# Oryza sativa LOC_Os03g07570, alanine--glyoxylate transaminase

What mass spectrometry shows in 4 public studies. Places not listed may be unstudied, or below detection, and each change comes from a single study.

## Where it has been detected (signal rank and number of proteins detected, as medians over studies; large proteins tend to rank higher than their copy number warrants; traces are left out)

- shoot; #390 of 4300 (1 study)
- shoot (Oryza sativa with Rhizoctonia solani); #390 of 4300 (1 study)
- leaf (Oryza sativa with Magnaporthe oryzae); #400 of 2300 (1 study)
- leaf; #750 of 4500 (2 studies, 700 to 810)
- anther; #900 of 1600 (1 study)